# Rattus norvegicus Kpnb1, Importin subunit beta-1 [P52296]

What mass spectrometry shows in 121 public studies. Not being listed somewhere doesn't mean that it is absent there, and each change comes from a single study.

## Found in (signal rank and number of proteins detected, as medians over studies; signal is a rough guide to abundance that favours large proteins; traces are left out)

• RCS cells; #43 of 3400 (1 study)
• cardiac fibroblasts; #86 of 2800 (1 study)
• INS-1 cells; #150 of 5000 (1 study)
• spermatids; #140 of 4200 (1 study)
• spermatocytes; #140 of 4300 (1 study)
• cardiomyocyte-neuron co-culture; #110 of 2500 (1 study)
• astrocytes; #100 of 2200 (2 studies)
• INS-1E cells; #200 of 6300 (2 studies, 91 to 310)
• heart primordium; #210 of 7200 (1 study)
• thymus; #180 of 3800 (1 study)
• NR8383 macrophages; #110 of 1300 (1 study)
• primitive heart tube; #250 of 7100 (1 study)
• Sertoli cells; #210 of 4400 (1 study)
• NR8383 cells; #190 of 3700 (2 studies, 100 to 280)
• neurointermediate lobe of pituitary; #300 of 7400 (2 studies, 220 to 380)
• ovary; #170 of 2400 (1 study)
• cultured neuronal cells; #310 of 6300 (1 study)
• cortical neurons; #230 of 3300 (2 studies, 190 to 270)
• C6 cells; #130 of 1100 (2 studies, 110 to 160)
• INS-1 832/13 cells; #250 of 3200 (1 study)
• R28 cells; #310 of 4200 (1 study)
• testis; #270 of 3000 (4 studies, 230 to 320)
• prostate; #300 of 3900 (1 study)
• right atrium; #380 of 5700 (1 study)
• medial prefrontal cortex; #340 of 4500 (1 study)
• left atrium; #380 of 5600 (1 study)
• frontal cortex; #440 of 5800 (2 studies, 340 to 540)
• cochlea; #260 of 2000 (1 study)
• medial amygdala; #410 of 4500 (1 study)
• cerebellar white matter; #420 of 4900 (1 study)
• cardiomyocytes; #360 of 3500 (4 studies, 110 to 370)
• oligodendrocyte precursor cells; #370 of 3400 (1 study)
• bone marrow mesenchymal stromal cells; #540 of 7300 (1 study)
• nucleus accumbens; #490 of 5900 (2 studies, 320 to 670)
• hippocampus; #420 of 4200 (10 studies, middle half 320 to 480)
• cerebellum molecular layer; #470 of 5100 (1 study)
• left ventricle; #480 of 5400 (1 study)
• lung; #530 of 5100 (3 studies, 420 to 600)
• neocortex; #430 of 3300 (1 study)
• colon; #320 of 1800 (1 study)
• PC12 cells; #460 of 3600 (3 studies, 250 to 470)
• brain; #490 of 3200 (9 studies, middle half 400 to 550)
• spleen; #470 of 2600 (1 study)
• heart ventricle; #440 of 2100 (1 study)
• biotube graft; #380 of 1600 (1 study)
• spinal dorsal horn; #400 of 1700 (1 study)
• right ventricle; #550 of 3200 (2 studies, 530 to 570)
• trigeminal ganglion; #740 of 4800 (1 study)
• spinal cord; #830 of 5500 (4 studies, 370 to 1100)
• retina; #300 of 690 (1 study)
• cerebrospinal fluid; #390 of 990 (1 study)
• plantaris muscle; #410 of 1100 (1 study)
• skin; #350 of 780 (1 study)
• skeletal muscle; #680 of 2600 (2 studies, 630 to 720)
• ependymal cells; #450 of 1100 (1 study)
• periodontal ligament; #330 of 600 (1 study)
• lateral septum; #850 of 3800 (1 study)
• liver; #760 of 3000 (14 studies, middle half 580 to 820)
• blood; #520 of 1400 (1 study)
• kidney; #890 of 4000 (6 studies, 800 to 1500)
• bronchoalveolar lavage fluid; #490 of 1100 (1 study)
• heart; #690 of 2100 (13 studies, middle half 580 to 770)
• primary hepatocytes; #730 of 2200 (1 study)
• cerebral cortex; #980 of 3900 (1 study)
• tibialis anterior muscle; #410 of 640 (1 study)
• muscle; #650 of 1400 (1 study)
• heart left ventricle; #990 of 3300 (4 studies, 720 to 1100)
• glomerulus; #1400 of 6200 (1 study)
• atrial cardiomyocytes; #1300 of 4400 (1 study)
• kidney tubules; #1700 of 5900 (1 study)
• submandibular gland; #1600 of 4700 (1 study)
• visual cortex; #1300 of 1900 (1 study)

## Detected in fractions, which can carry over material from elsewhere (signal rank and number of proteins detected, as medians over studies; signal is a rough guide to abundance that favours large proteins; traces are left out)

• INS-1E cells, nucleus; #120 of 9300 (1 study)
• INS-1E cells, cytoplasm; #200 of 6800 (1 study)
• L6 myoblasts, membranes; #210 of 6200 (1 study)
• prefrontal cortex, cytosol; #98 of 1200 (2 studies, 96 to 100)
• neonatal ventricular myocytes, culture medium; #97 of 620 (1 study)
• NR8383 cells, culture medium; #120 of 780 (1 study)
• prefrontal cortex, non-synaptic mitochondria; #140 of 960 (1 study)
• prefrontal cortex, synaptosol; #130 of 850 (1 study)
• PC12 cells, culture medium; #200 of 1900 (1 study)
• cultured neuronal cells, culture medium; #270 of 2900 (1 study)
• C6 cells, culture medium; #190 of 630 (1 study)
• prefrontal cortex, synaptosomes; #330 of 1800 (1 study)
• hippocampus, synaptoneurosomes; #550 of 3800 (1 study)
• frontal cortex, synaptosomes; #760 of 6700 (1 study)
• hippocampus, synaptosomes; #440 of 2100 (1 study)
• INS-1E cells, membranes; #940 of 9300 (1 study)
• striatum, membranes; #540 of 2400 (1 study)
• spermatids, manchette; #500 of 1700 (1 study)
• liver, microsomes; #1300 of 5400 (1 study)

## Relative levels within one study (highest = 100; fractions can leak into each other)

• testis 100, brain 62, spleen 47, lung 46, down to kidney 26
• testis 100, lung 55, skeletal muscle 36, kidney 34
• testis 100, brain 64, liver 41, kidney 35
• fractions of INS-1E cells: nucleus 100, cytoplasm 45, whole 22, membranes 7

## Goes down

• 3 days of differentiation vs undifferentiated myoblasts, in membrane-enriched fraction of rat L6 myoblast cell line differentiated into myotubes: 1.4-fold (n=3)
• 7-day myotubes vs undifferentiated myoblasts, in membrane-enriched fraction of rat L6 myoblast cell line differentiated into myotubes: 1.6-fold (n=3)

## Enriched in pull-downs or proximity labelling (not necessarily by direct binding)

• PDE3A1-mCherry pull-down vs mCherry alone, in RFP-Trap pull-downs from neonatal rat ventricular myocytes: 3.8-fold (n=3)

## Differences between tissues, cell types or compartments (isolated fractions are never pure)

• brain vs liver, in Rattus norvegicus: 1.5-fold higher (n=3)
• C6 glioma cells vs astrocytes, in Rattus norvegicus: 1.7-fold lower (n=11)
• defect callus with scaffold vs contralateral bone, diabetic rats, 21 days, in femoral bone tissue of rats: 1.8-fold lower (n=4)
• cytoplasm vs total lysate, in Rattus norvegicus INS-1E cells: 1.5-fold higher (n=3)
• membrane fraction vs total lysate, in Rattus norvegicus INS-1E cells: 3.9-fold lower (n=3)
• nucleus vs total lysate, in Rattus norvegicus INS-1E cells: 4.1-fold higher (n=3)
• lung vs kidney, in Rattus norvegicus: 1.5-fold higher (n=4)
• testis vs liver, both fresh frozen, in Rattus norvegicus: 2.1-fold higher (n=4)
• testis vs kidney, in Rattus norvegicus: 3-fold higher (n=4)
• testis vs liver, in Rattus norvegicus: 2.1-fold higher (n=3)